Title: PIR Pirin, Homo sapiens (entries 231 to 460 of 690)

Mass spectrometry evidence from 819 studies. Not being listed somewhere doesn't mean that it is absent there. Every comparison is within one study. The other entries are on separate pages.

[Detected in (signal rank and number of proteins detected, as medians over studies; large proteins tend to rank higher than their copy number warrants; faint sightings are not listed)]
• temporal lobe  #1800 of 3800 (1 study)
• keratinocytes  #1900 of 4200 (4 studies, 890 to 2400)
• pancreatic β-like cell spheroids  #1400 of 2400 (1 study)
• cortical organoids  #2000 of 4900 (4 studies, 1000 to 3000)
• renal proximal tubular epithelial cells (Homo sapiens with BK polyomavirus)  #2500 of 7500 (1 study)
• iPSC-derived cardiomyocyte differentiation culture  #1900 of 4400 (1 study)
• MelJuSo cells  #2100 of 5000 (2 studies, 1400 to 2800)
• gastric cancer cell lines  #2500 of 7500 (1 study)
• RD cells  #2600 of 7700 (2 studies)
• mature monocyte-derived dendritic cells (Homo sapiens with human herpesvirus 1)  #1800 of 3800 (1 study)
• liver sinusoidal endothelial cells  #2400 of 6800 (1 study)
• pericytes (Homo sapiens with Human immunodeficiency virus 1 with Severe acute respiratory syndrome coronavirus 2)  #2400 of 6500 (1 study)
• HT-29 cells  #2700 of 8300 (4 studies, 2000 to 3700)
• prostate cancer organoids  #2500 of 7100 (1 study)
• retina  #1900 of 4100 (2 studies, 1100 to 2700)
• adrenal gland  #2400 of 6300 (3 studies, 2300 to 4600)
• differentiated neural progenitor cells  #2300 of 5900 (1 study)
• meninges  #1700 of 3100 (1 study)
• lung  #2600 of 7300 (4 studies, 1500 to 3000)
• fibroblasts (Homo sapiens with human cytomegalovirus)  #2500 of 6600 (1 study)
• A549 cells (Homo sapiens with Human adenovirus C serotype 5)  #2300 of 5600 (1 study)
• iPSC-derived astrocytes  #2500 of 6900 (2 studies, 970 to 4100)
• SW1990 cells  #2500 of 7000 (1 study)
• jejunal enteroids  #2500 of 6700 (1 study)
• synovial fibroblasts  #2400 of 6000 (1 study)
• pancreatic neuroendocrine neoplasm  #2600 of 7000 (1 study)
• cultured breast cell line  #2600 of 6900 (1 study)
• UT-7 cells  #2400 of 5900 (1 study)
• Mono-Mac-6 cells  #2400 of 6000 (1 study)
• LPS141 cells  #2500 of 6600 (1 study)
• anterior lens capsule  #2300 of 5500 (1 study)
• esophagus  #2400 of 5800 (3 studies, 2000 to 2700)
• hepatocyte spheroids  #1700 of 3100 (2 studies, 1600 to 1900)
• A2780 cells  #2400 of 6100 (4 studies, 1100 to 3500)
• SW1463 cells  #2900 of 8600 (1 study)
• PNT1A cells  #2300 of 5300 (1 study)
• iPSC-derived macrophages  #2100 of 4500 (4 studies, 2000 to 4100)
• high-grade glioma  #1800 of 3500 (2 studies, 970 to 2700)
• CFPAC-1 cells  #1400 of 2100 (1 study)
• HFFF-TERT fibroblasts (Homo sapiens with human cytomegalovirus)  #2400 of 5800 (1 study)
• monocyte-derived mature dendritic cells (Homo sapiens with Human alphaherpesvirus 1)  #2000 of 3900 (1 study)
• breast  #2600 of 6600 (2 studies, 2400 to 2700)
• MM6 cells  #2400 of 5900 (1 study)
• aortic valve  #2000 of 3800 (1 study)
• 451Lu cells  #2000 of 4000 (1 study)
• Expi293F cells  #1900 of 3400 (1 study)
• VCaP cells  #2500 of 6300 (2 studies, 2200 to 2900)
• H460 cells  #2200 of 4800 (2 studies, 1700 to 2700)
• SQ20B cells  #1800 of 3200 (1 study)
• choroid plexus organoids  #2600 of 6300 (1 study)
• HEK293T cells  #2400 of 5700 (32 studies, middle half 1600 to 2900)
• CHLA-266 cells  #1700 of 2700 (1 study)
• tear fluid  #1800 of 3100 (3 studies, 860 to 2100)
• kidney  #2200 of 4500 (3 studies, 1700 to 2400)
• KYSE-270 cells  #2900 of 8300 (1 study)
• mesenchymal stem cells  #2700 of 6900 (2 studies, 2300 to 3100)
• stem cell-derived islets  #2200 of 4700 (1 study)
• pericytes  #2600 of 6500 (1 study)
• hepatocyte-like cells  #1900 of 3300 (1 study)
• KM12C cells  #2700 of 6800 (1 study)
• neural stem cells  #3000 of 8400 (2 studies, 2600 to 3400)
• liver  #2300 of 4800 (15 studies, middle half 1900 to 2700)
• hepatocytes  #2100 of 4300 (6 studies, 1600 to 2900)
• OV231 cells  #2800 of 7200 (1 study)
• Huh7 cells (Homo sapiens with MERS coronavirus)  #2700 of 6900 (1 study)
• lung microvascular endothelial cells  #2200 of 4600 (1 study)
• LS180 cells  #3400 of 11000 (1 study)
• WM-266-4 cells  #1600 of 2500 (1 study)
• U1 cells (Homo sapiens with Human immunodeficiency virus 1)  #2700 of 6400 (1 study)
• QBI-293 cells  #2800 of 7000 (1 study)
• MKL-1 cells (Homo sapiens with Merkel cell polyomavirus)  #2100 of 3900 (1 study)
• LN-229 cells  #1800 of 2900 (1 study)
• myocardium  #2600 of 6000 (1 study)
• imBMEP-A cells  #2000 of 3500 (1 study)
• EBC-1 cells  #2400 of 5000 (2 studies, 1900 to 2900)
• skin fibroblasts  #2900 of 7300 (2 studies, 2700 to 3000)
• cultured cancer cells  #3100 of 8300 (1 study)
• midbrain organoids  #2700 of 6300 (1 study)
• Hs 578T cells  #2500 of 5500 (1 study)
• tumor pericytes  #2500 of 5600 (1 study)
• iPSC-derived cardiomyocytes  #3200 of 8600 (2 studies, 2400 to 4000)
• hippocampus  #2200 of 4200 (3 studies, 1700 to 2700)
• intestinal epithelial cell monolayers  #2500 of 5500 (1 study)
• PeTa cells  #2100 of 3700 (1 study)
• SEM cells  #3100 of 8100 (1 study)
• KM12 cells  #2500 of 5500 (2 studies, 2400 to 2700)
• epidermis  #1800 of 2600 (1 study)
• LS1034 cells  #3000 of 7900 (1 study)
• 1321N1 cells  #3600 of 11000 (1 study)
• JJN-3 cells  #3200 of 8400 (1 study)
• cultured adipocytes  #2700 of 6000 (1 study)
• colon  #2600 of 5800 (2 studies, 1800 to 3500)
• THP-1 macrophages  #2600 of 5500 (5 studies, 1600 to 2900)
• pancreatic islets  #2900 of 6900 (1 study)
• colon organoids  #3000 of 7500 (1 study)
• epidermis of skin equivalent  #2100 of 3700 (1 study)
• BxPC-3 cells  #2000 of 3400 (2 studies)
• THP-1 cells (Homo sapiens with Semliki Forest virus)  #2400 of 4900 (1 study)
• cardiac fibroblasts  #2200 of 3900 (1 study)
• telencephalic organoids  #2700 of 5900 (1 study)
• olfactory bulb  #1900 of 3000 (2 studies, 1700 to 2100)
• MCF7-TR cells  #2000 of 3100 (1 study)
• jejunal mucosa  #2800 of 6400 (1 study)
• dorsolateral prefrontal cortex  #1900 of 2800 (1 study)
• heart left ventricle  #2900 of 6800 (2 studies, 2600 to 3200)
• iPSC-derived microglia  #2800 of 6500 (3 studies, 1700 to 3100)
• MDA-MB-231 cells  #2700 of 5700 (13 studies, middle half 2300 to 3300)
• NB1 cells  #3200 of 8300 (2 studies, 2500 to 4000)
• H441 cells  #3100 of 7700 (2 studies, 2700 to 3600)
• CA1 region of hippocampus  #2600 of 5300 (1 study)
• skull bone marrow  #2400 of 4300 (1 study)
• induced pluripotent stem cells  #3200 of 7700 (14 studies, middle half 2300 to 3500)
• MM.1S cells  #2900 of 6400 (6 studies, 2400 to 4400)
• DLD-1 cells  #3200 of 7800 (4 studies, 2200 to 4000)
• SK-BR-3 cells  #2700 of 5700 (2 studies, 2500 to 2900)
• lung adenocarcinoma cells  #3000 of 7100 (2 studies, 1900 to 4200)
• iPSC-derived astrocytes (Homo sapiens with JC polyomavirus)  #3200 of 7600 (1 study)
• CCRF-CEM cells  #2200 of 3600 (1 study)
• 1BR3-hTERT cells  #3100 of 7400 (1 study)
• U-87 MG cells  #3100 of 7400 (3 studies, 1700 to 5200)
• BE(2)-C cells  #3200 of 7400 (1 study)
• HFFF-TERT fibroblasts  #3100 of 6900 (2 studies, 2400 to 3800)
• mitral valve  #2000 of 3000 (1 study)
• Hep3B2.1-7 cells  #3000 of 6600 (1 study)
• PL-21 cells  #2800 of 5700 (1 study)
• MOLM-13 cells  #3000 of 6600 (2 studies, 1000 to 5000)
• skin-derived mast cells  #2400 of 4100 (1 study)
• HEK293 cells  #3100 of 7100 (25 studies, middle half 2400 to 3600)
• Flp-In 293 cells  #3300 of 7700 (1 study)
• granulosa cells  #2700 of 5200 (2 studies, 2500 to 2900)
• bone marrow mesenchymal stem cells  #2500 of 4400 (2 studies, 1100 to 3900)
• macrophages  #2300 of 3900 (1 study)
• H9 embryonic stem cells  #2500 of 4600 (1 study)
• induced hepatocytes  #2900 of 5900 (1 study)
• Panc 10.05 cells  #2800 of 5500 (1 study)
• brainstem  #2400 of 4000 (1 study)
• induced neurons  #3200 of 7000 (4 studies, 980 to 4700)
• HPNE cells  #2700 of 4900 (1 study)
• adipocytes  #2300 of 3700 (2 studies, 1700 to 2900)
• THP-1 cells  #2900 of 5900 (7 studies, 2100 to 3500)
• bone marrow mesenchymal progenitor cells  #2200 of 3500 (1 study)
• SK-HEP-1 cells  #2300 of 3600 (1 study)
• skeletal muscle myotubes  #2200 of 3300 (1 study)
• N/TERT keratinocytes  #2600 of 4700 (1 study)
• A673 cells  #2900 of 5900 (2 studies, 2900 to 3000)
• femoral artery  #2300 of 3600 (1 study)
• OVCAR-3 cells  #3600 of 8700 (2 studies, 3300 to 3800)
• HepAD38 cells  #2500 of 4400 (1 study)
• HEK293 Flp-In cells  #3500 of 8400 (1 study)
• bladder cancer cell lines  #2700 of 4900 (1 study)
• tumor  #3000 of 6200 (1 study)
• dermal fibroblasts  #2900 of 5800 (5 studies, 1700 to 4800)
• glioblastoma stem cells  #2300 of 3400 (1 study)
• SNU-423 cells  #3100 of 6600 (1 study)
• pelvis bone marrow  #2900 of 5500 (1 study)
• KG-1a cells  #3000 of 6000 (1 study)
• craniopharyngioma  #2300 of 3600 (1 study)
• bone marrow mesenchymal stromal cells  #3000 of 5800 (1 study)
• SU.86.86 cells  #3500 of 7900 (1 study)
• pancreatic tumor  #3600 of 8200 (2 studies, 3000 to 4100)
• occipital cortex  #2400 of 3800 (1 study)
• NCI-H1568 cells  #3300 of 7200 (1 study)
• colorectal cancer organoids  #3100 of 6300 (2 studies, 2700 to 3500)
• HFFF-TERT fibroblasts (Homo sapiens with Vaccinia virus)  #3300 of 6900 (2 studies, 2500 to 4100)
• 2102Ep cells  #2200 of 3200 (1 study)
• ECRF24 cells  #2300 of 3300 (1 study)
• substantia nigra  #2800 of 5000 (2 studies, 2300 to 3300)
• medulloblastoma  #3600 of 8200 (1 study)
• BLM cells  #3500 of 7700 (1 study)
• OPM-2 cells  #3600 of 8100 (1 study)
• LS174T cells  #3100 of 6000 (1 study)
• medulloblastoma tumor  #3700 of 8300 (1 study)
• Ewing sarcoma xenograft tumors (Homo sapiens with Mus musculus)  #3000 of 5600 (1 study)
• breast tumor  #3100 of 5800 (2 studies, 2700 to 3400)
• stratum corneum  #2400 of 3500 (1 study)
• NCI-H929 cells  #3700 of 8500 (1 study)
• K562 cells  #3300 of 6500 (16 studies, middle half 2100 to 3600)
• MDA-MB-231-LM2 cells  #3000 of 5600 (1 study)
• tumor-associated macrophages  #2800 of 4700 (2 studies, 990 to 4600)
• head and neck squamous cell carcinoma tumor  #3900 of 9200 (1 study)
• right atrium  #3000 of 5200 (2 studies, 2900 to 3100)
• mammary xenograft tumor (Homo sapiens with Mus musculus)  #3700 of 8100 (1 study)
• HEK293A cells  #2700 of 4400 (1 study)
• enteroids  #3300 of 6300 (1 study)
• pancreatic duct-like organoids  #2900 of 5000 (2 studies, 2500 to 3400)
• AC16 cells  #3300 of 6500 (2 studies, 3100 to 3500)
• HEL92.1.7 cells  #3200 of 5800 (1 study)
• hTERT RPE-1 cells  #3500 of 7100 (3 studies, 1800 to 4100)
• Huh7 xenograft tumor (Homo sapiens with Mus musculus)  #2800 of 4400 (1 study)
• left atrium  #3000 of 5300 (1 study)
• lentoid bodies  #3900 of 8700 (1 study)
• HFFF2 cells  #3400 of 6700 (1 study)
• U2OS cells  #3400 of 6600 (11 studies, middle half 2700 to 4200)
• hCMEC/D3 cells  #3100 of 5500 (2 studies, 1300 to 5000)
• WaGa cells (Homo sapiens with Merkel cell polyomavirus)  #2800 of 4200 (1 study)
• HFFF2 cells (Homo sapiens with Human betaherpesvirus 5)  #3500 of 6800 (1 study)
• KURAMOCHI cells  #3100 of 5100 (1 study)
• embryoid bodies  #3700 of 7200 (1 study)
• OKF6/TERT1 cells  #2800 of 4100 (1 study)
• mesangial cells  #3600 of 6800 (1 study)
• MEG-01 cells  #3700 of 7300 (2 studies, 3100 to 4300)
• iPSC-derived midbrain progenitor cells  #3500 of 6700 (1 study)
• SK-MEL-147 cells  #3900 of 8000 (1 study)
• OCI-AML2 cells  #3400 of 6100 (1 study)
• skin  #3100 of 5000 (4 studies, 2000 to 3200)
• IMR-90 cells  #3800 of 7500 (1 study)
• OCI-AML5 cells  #3300 of 5900 (1 study)
• MCF7 and T47D cells  #3800 of 7400 (1 study)
• brain organoids (Homo sapiens with Oropouche virus)  #3200 of 5200 (1 study)
• ME-1 cells  #3300 of 5800 (1 study)
• Kasumi-1 cells  #3200 of 5200 (2 studies, 2600 to 3700)
• MRC-5 cells (Homo sapiens with Simian adenovirus Y25 with Severe acute respiratory syndrome coronavirus 2)  #3400 of 5900 (1 study)
• MIA PaCa-2 cells  #3500 of 6100 (7 studies, 2000 to 5300)
• RCC4 cells  #3600 of 6300 (1 study)
• double-positive cells  #3400 of 5800 (1 study)
• iPSC-derived midbrain dopaminergic neurons  #3700 of 6800 (2 studies, 3400 to 4100)
• CaOV3 cells  #3200 of 5000 (1 study)
• OCI-AML3 cells  #3500 of 6000 (1 study)
• ovarian tumor  #3900 of 7300 (3 studies, 3300 to 4900)
• ML-2 cells  #3500 of 5800 (1 study)
• jejunal enterocytes  #3600 of 6200 (1 study)
• iPSC-derived endothelial cells  #3700 of 6700 (1 study)
• left ventricle  #3400 of 5600 (4 studies, 2900 to 3800)
• lung tumor  #3500 of 5900 (2 studies, 2800 to 4200)
• SK-N-SH cells (Homo sapiens with Severe acute respiratory syndrome coronavirus 2)  #3100 of 4600 (1 study)
• low-grade serous ovarian carcinoma cell lines  #3400 of 5500 (1 study)
• LP-1 cells  #4200 of 8100 (1 study)
• kidney tubulointerstitium  #3800 of 6800 (1 study)
• gingival fibroblasts (Homo sapiens with Human alphaherpesvirus 1)  #3300 of 5200 (1 study)
• pluripotent stem cells  #3500 of 5600 (1 study)